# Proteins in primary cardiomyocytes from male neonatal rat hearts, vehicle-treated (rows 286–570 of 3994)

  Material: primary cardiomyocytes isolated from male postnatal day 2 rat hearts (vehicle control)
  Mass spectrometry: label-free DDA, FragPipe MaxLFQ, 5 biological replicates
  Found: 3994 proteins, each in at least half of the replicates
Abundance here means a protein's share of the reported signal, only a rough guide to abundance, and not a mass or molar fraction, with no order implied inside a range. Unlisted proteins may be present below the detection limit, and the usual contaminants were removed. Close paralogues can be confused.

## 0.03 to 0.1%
  Acadl Long-chain specific acyl-CoA dehydrogenase, mitochondrial
  Acadvl Very long-chain specific acyl-CoA dehydrogenase, mitochondrial
  Acat1 Acetyl-CoA acetyltransferase, mitochondrial
  Ahnak RCG47621, isoform CRA_b
  Aimp1 Small inducible cytokine subfamily E, member 1
  Ak2 Adenylate kinase 2, mitochondrial
  Akr1a1 Aldo-keto reductase family 1 member A1
  Akr1b1 aldose reductase
  Akr1b8 aldose reductase
  Alyref RCG32827, isoform CRA_b
  Anp32e Acidic leucine-rich nuclear phosphoprotein 32 family member
  Anxa11 Annexin
  Anxa4 Annexin
  Aprt Adenine phosphoribosyltransferase
  Arf4 ADP-ribosylation factor
  Arpc3 Actin-related protein 2/3 complex subunit 3
  Atox1 Copper transport protein ATOX1
  Atp5mpl ATP synthase subunit ATP5MPL, mitochondrial
  Bag3 BAG family molecular chaperone regulator 3
  Basp1 Brain abundant, membrane attached signal protein 1, isoform CRA_b
  Blvrb Flavin reductase (NADPH)
  Cald1 Caldesmon 1, isoform CRA_a
  Caprin1 RCG26771, isoform CRA_b
  Capzb F-actin-capping protein subunit beta
  Cat Catalase
  Cav3 Caveolin
  Cct2 T-complex protein 1 subunit beta
  Cct3 T-complex protein 1 subunit gamma
  Cct5 T-complex protein 1 subunit epsilon
  Cct8 T-complex protein 1 subunit theta
  Cd36l2 Platelet glycoprotein 4
  Cd44 CD44 antigen
  Cdc42 Cell division control protein 42 homolog
  Cdh2 Cadherin-2
  Cdv3 RCG25673, isoform CRA_d
  Cltb Clathrin light chain
  Cltc Clathrin heavy chain
  Cnn3 Calponin
  Cnpy2 Canopy 2 homolog (Zebrafish)
  Coq8a Atypical kinase COQ8A, mitochondrial
  Cox17 Cytochrome c oxidase copper chaperone
  Cox6a1 Cytochrome c oxidase subunit
  Cox7a2l Cytochrome c oxidase subunit 7A2-like, mitochondrial
  Cspg4 Chondroitin sulfate proteoglycan 4
  Ctsa Carboxypeptidase
  Ctsb Cathepsin B
  Cyb5r3 NADH-cytochrome b5 reductase
  Dctn2 Dynactin subunit 2
  Ddah1 Dimethylarginine dimethylaminohydrolase 1, isoform CRA_a
  Ddx5 Probable ATP-dependent RNA helicase DDX5
  Dlat Acetyltransferase component of pyruvate dehydrogenase complex
  Dpysl3 Dihydropyrimidinase-like 3, isoform CRA_d
  Dynll1 Dynein light chain
  Dynlrb1 Dynein light chain roadblock
  Ech1 Delta(3,5)-Delta(2,4)-dienoyl-CoA isomerase, mitochondrial
  Echs1 Enoyl-CoA hydratase, mitochondrial
  Eci1 Enoyl-CoA delta isomerase 1, mitochondrial
  Eef1a2 Elongation factor 1-alpha
  Efhd2 EF hand domain containing 2, isoform CRA_b
  Ehd4 EH-domain containing 4
  Eif1ax Eukaryotic translation initiation factor 4C
  Eif4b Eukaryotic translation initiation factor 4B
  Elobl6 Elongin-B
  Eloc Elongin-C
  Eno2 phosphopyruvate hydratase
  Erh Enhancer of rudimentary homolog
  Erp29 Endoplasmic reticulum resident protein 29
  Ewsr1 RNA-binding protein EWS
  Ezr Villin 2
  Fam162a Protein FAM162A
  Fdps Farnesyl pyrophosphate synthase
  Fhl1 Four and a half LIM domains protein 1
  Fkbp3 peptidylprolyl isomerase
  Flna Filamin, alpha (Predicted), isoform CRA_a
  Fubp1 Far upstream element (FUSE) binding protein 1, isoform CRA_b
  G3bp Ras-GTPase-activating protein SH3-domain binding protein
  G3bp2 Ras GTPase-activating protein-binding protein 2
  Gatd3a Homolog of zebrafish ES1
  Gdi2 Rab GDP dissociation inhibitor
  Glo1 Lactoylglutathione lyase
  Glrx5 Glutaredoxin-related protein 5, mitochondrial
  Got1 Aspartate aminotransferase
  Grpel1 GrpE protein homolog
  Gsn Gelsolin
  Gstm2 Glutathione S-transferase
  Gsto1 Glutathione S-transferase omega
  Gstp1 Glutathione S-transferase
  H2az1 Histone H2A
  H4f3 RCG45259
  Hadhb Trifunctional enzyme subunit beta, mitochondrial
  Hdgf Hepatoma-derived growth factor, isoform CRA_a
  Hibadh 3-hydroxyisobutyrate dehydrogenase
  Hk1 hexokinase
  Hmga1 High mobility group protein HMG-I/HMG-Y
  Hnrnpdl Heterogeneous nuclear ribonucleoprotein D-like
  Hnrnpm Heterogeneous nuclear ribonucleoprotein M
  Hnrnpu Heterogeneous nuclear ribonucleoprotein U
  Hprt1 Hypoxanthine phosphoribosyltransferase
  Hspb6 Heat shock protein beta-6
  Hspb8 Heat shock 22kDa protein 8, isoform CRA_b
  Hyou1 Hypoxia up-regulated protein 1
  ifitm3 Interferon-induced transmembrane protein 3
  Igf2r Cation-independent mannose-6-phosphate receptor
  Itga5 Integrin alpha 5 (Mapped)
  Itpa Inosine triphosphate pyrophosphatase
  Jup Junction plakoglobin, isoform CRA_a
  Kgd4 RCG44686, isoform CRA_a
  Khsrp Far upstream element-binding protein 2
  Kif5b Kinesin-like protein
  Kpnb1 Importin subunit beta-1
  Lamp2 Lysosome-associated membrane glycoprotein 2
  Lamtor1 Ragulator complex protein LAMTOR1
  Lasp1 LIM and SH3 domain protein 1
  Ldb3 Ldb3 protein
  Lmcd1 LIM and cysteine-rich domains protein 1
  LOC498174 Similar to NipSnap2 protein (Glioblastoma amplified sequence)
  LOC498909 Ubiquinone biosynthesis protein
  Loh11cr2a Loss of heterozygosity, 11, chromosomal region 2, gene A homolog (Human), isoform CRA_a
  Lrpprc Leucine-rich PPR motif-containing protein, mitochondrial
  Manf Arginine-rich, mutated in early stage tumors (Predicted), isoform CRA_b
  Mapre1 Microtubule-associated protein RP/EB family member 1
  Mfge8 Lactadherin
  Mrpl12 Large ribosomal subunit protein bL12m
  Mtpn Myotrophin
  Mvp Major vault protein
  Mybpc3 Myosin-binding protein C, cardiac-type
  Myh9 Myosin-9
  Myl4 RCG32620, isoform CRA_a
  Myoz2 Myozenin 2 (Predicted), isoform CRA_a
  Nap1l1 RCG48740, isoform CRA_a
  Nap1l4 RCG48597, isoform CRA_b
  Ncam1 Neural cell adhesion molecule 1
  Ndrg2 Protein NDRG2
  Ndufa10 NADH dehydrogenase [ubiquinone] 1 alpha subcomplex subunit 10, mitochondrial
  Ndufa12 NADH dehydrogenase [ubiquinone] 1 alpha subcomplex subunit 12
  Ndufa5 NADH dehydrogenase [ubiquinone] 1 alpha subcomplex subunit 5
  Ndufa6 NADH dehydrogenase [ubiquinone] 1 alpha subcomplex subunit 6
  Ndufa7 NADH dehydrogenase [ubiquinone] 1 alpha subcomplex subunit 7
  Ndufb3 NADH dehydrogenase [ubiquinone] 1 beta subcomplex subunit 3
  Ndufb5 NADH dehydrogenase [ubiquinone] 1 beta subcomplex subunit 5, mitochondrial
  Ndufb9 NADH dehydrogenase [ubiquinone] 1 beta subcomplex subunit 9
  Ndufs3 NADH dehydrogenase [ubiquinone] iron-sulfur protein 3, mitochondrial
  Ndufs4 NADH dehydrogenase [ubiquinone] iron-sulfur protein 4, mitochondrial
  Ndufs5 NADH dehydrogenase [ubiquinone] iron-sulfur protein 5
  Ndufs8 NADH dehydrogenase [ubiquinone] iron-sulfur protein 8, mitochondrial
  Nexn Nexilin, isoform CRA_c
  Nnt proton-translocating NAD(P)(+) transhydrogenase
  Nsfl1c NSFL1 cofactor p47
  Nutf2 Nuclear transport factor 2
  Ociad1 OCIA domain-containing protein 1
  Ogdh 2-oxoglutarate dehydrogenase complex component E1
  Oxct1 Succinyl-CoA:3-ketoacid coenzyme A transferase 1, mitochondrial
  P3h1 procollagen-proline 3-dioxygenase
  Pabpc1 Polyadenylate-binding protein
  Pcbp2 Pcbp2 protein
  Pdcd5 Programmed cell death protein 5
  Pdha1 Pyruvate dehydrogenase E1 component subunit alpha
  Pdhb Pyruvate dehydrogenase E1 component subunit beta
  Pdia4 Protein disulfide-isomerase A4
  Pfkp ATP-dependent 6-phosphofructokinase
  Pgls 6-phosphogluconolactonase
  Pgm1 Phosphoglucomutase-1
  Phb2 Prohibitin
  Pin1 Peptidyl-prolyl cis-trans isomerase
  Plec Plectin
  Plp2 Proteolipid protein 2
  Ppid Peptidyl-prolyl cis-trans isomerase
  Ppif Peptidyl-prolyl cis-trans isomerase
  Ppp1r12a Protein phosphatase 1 regulatory subunit
  Ppp1r7 Protein phosphatase 1 regulatory subunit 7
  Prkaca cAMP-dependent protein kinase catalytic subunit alpha
  Prkar1a cAMP-dependent protein kinase type I-alpha regulatory subunit
  Prkcsh Glucosidase 2 subunit beta
  Psma1 Proteasome subunit alpha type
  Psma4 Proteasome subunit alpha type
  Psma7 Proteasome subunit alpha type
  Psmb1 Proteasome subunit beta
  Psmc1 26S proteasome regulatory subunit 4
  Psmc6 26S proteasome regulatory subunit 10B
  Psmd4 26S proteasome non-ATPase regulatory subunit 4
  Ptges3 Prostaglandin E synthase 3
  Pygm Alpha-1,4 glucan phosphorylase
  Rab7a Ras-related protein Rab-7a
  Rack1 Small ribosomal subunit protein RACK1
  Rad23b UV excision repair protein RAD23
  Ran GTP-binding nuclear protein Ran
  Ranbp1 Ran-specific GTPase-activating protein
  Rap1b small monomeric GTPase
  Rbm3 RNA-binding protein 3
  Rbmxl1 RNA binding motif protein, X chromosome retrogene (Predicted)
  rCG_25340 Heterogeneous nuclear ribonucleoprotein Q
  rCG_25985 RCG25985, isoform CRA_a
  rCG_27444 Transcription intermediary factor 1-beta
  rCG_27487 RCG27487, isoform CRA_a
  rCG_28706 RCG28706
  rCG_30290 CD9 antigen
  rCG_30479 Large ribosomal subunit protein uL30
  rCG_32122 RCG32122, isoform CRA_a
  rCG_36856 RCG36856
  rCG_39872 RNA-binding protein FUS
  rCG_46443 Actin-related protein 2/3 complex subunit 5
  rCG_47815 RCG47815
  rCG_50488 RCG50488, isoform CRA_a
  rCG_55853 RCG55853, isoform CRA_a
  rCG_57450 RCG57450
  rCG_63041 NADH dehydrogenase [ubiquinone] 1 alpha subcomplex subunit 3
  rCG_63620 High mobility group protein B2
  rCG_63678 RCG63678
  Rcn1 Reticulocalbin-1
  Reep5_predicted Receptor expression-enhancing protein
  Rpl10a Ribosomal protein
  Rpl11 Large ribosomal subunit protein uL5
  Rpl13 60S ribosomal protein L13
  Rpl14 Large ribosomal subunit protein eL14
  Rpl17 Large ribosomal subunit protein uL22
  Rpl18 RCG53680, isoform CRA_e
  Rpl22l1 RCG41580, isoform CRA_a
  Rpl23a Large ribosomal subunit protein uL23
  Rpl27 60S ribosomal protein L27
  Rpl3 Large ribosomal subunit protein uL3
  Rpl34 Large ribosomal subunit protein eL34
  Rpl38 Large ribosomal subunit protein eL38
  Rpl4 Large ribosomal subunit protein uL4
  Rpl5 Large ribosomal subunit protein uL18
  Rpl6 60S ribosomal protein L6
  Rpl7a 60S ribosomal protein L7a
  Rpl8 Large ribosomal subunit protein uL2
  Rps11 Small ribosomal subunit protein uS17
  Rps13 Small ribosomal subunit protein uS15
  Rps15 40S ribosomal protein S15
  Rps15a Small ribosomal subunit protein uS8
  Rps16 Small ribosomal subunit protein uS9
  Rps17 Small ribosomal subunit protein eS17
  Rps29 Small ribosomal subunit protein uS14
  Rps3 Small ribosomal subunit protein uS3
  Rps3a Small ribosomal subunit protein eS1
  Rps4x 40S ribosomal protein S4
  Rps7 40S ribosomal protein S7
  Rps9 Small ribosomal subunit protein uS4
  Sdha Succinate dehydrogenase [ubiquinone] flavoprotein subunit, mitochondrial
  Sh3bgr Similar to putative SH3BGR protein (Predicted)
  Sh3bgrl1 SH3 domain-binding glutamic acid-rich-like protein
  Sh3bgrl3 SH3 domain-binding glutamic acid-rich-like protein 3
  Skp1 S-phase kinase-associated protein 1
  Smpx Small muscular protein
  Snrpd2 Small nuclear ribonucleoprotein Sm D2
  Sparc SPARC
  Sptbn1 Spectrin beta chain
  Srl_predicted Sarcalumenin
  Srsf3 Serine/arginine-rich splicing factor 3
  Srsf6 Serine/arginine-rich splicing factor 6
  Srsf7 Serine/arginine-rich splicing factor 7
  Ssr1 Translocon-associated protein subunit alpha
  St13 Hsc70-interacting protein
  Sucla2_predicted succinate--CoA ligase (GDP-forming)
  Suclg2 Succinate--CoA ligase
  Synpo2l Synaptopodin 2-like protein
  Taldo1 Transaldolase
  Tbca Tubulin-specific chaperone A
  Tcp1 T-complex protein 1 subunit alpha
  Tfg RCG52996, isoform CRA_a
  Tgm2 Protein-glutamine gamma-glutamyltransferase 2
  Timm9 Mitochondrial import inner membrane translocase subunit
  Tmed10 Transmembrane emp24-like trafficking protein 10 (Yeast)
  Tmed9 Transmembrane emp24 domain-containing protein 9
  Tmpo Thymopoietin, isoform CRA_a
  Tmx4 Thioredoxin domain containing 13
  Tomm70 Translocase of outer mitochondrial membrane 70 homolog A (Yeast), isoform CRA_b
  Tpm3 RCG62531, isoform CRA_c
  Trim72 Tripartite motif-containing protein 72
  Tufm Elongation factor Tu
  Txndc12 Thioredoxin domain-containing protein 12
  Txnl1 Thioredoxin-like protein 1
  Uba1 Ubiquitin-like modifier-activating enzyme 1
  Ubap2l RCG62582, isoform CRA_b
  Ube2n Ubiquitin-conjugating enzyme E2 N
  Uchl1 Ubiquitin carboxyl-terminal hydrolase
  Uqcrh Cytochrome b-c1 complex subunit 6
  Vamp3 Vesicle-associated membrane protein 3
  Vapa Vesicle-associated membrane protein-associated protein A
  Vapb Vesicle-associated membrane protein, associated protein B and C
  Wdr1 WD repeat-containing protein 1
  Xirp1 RCG25764, isoform CRA_a
  Yars1 Tyrosine--tRNA ligase
  Ywhab Tyrosine 3-monooxygenase/tryptophan 5-monooxygenase activation protein, beta polypeptide, isoform CRA_b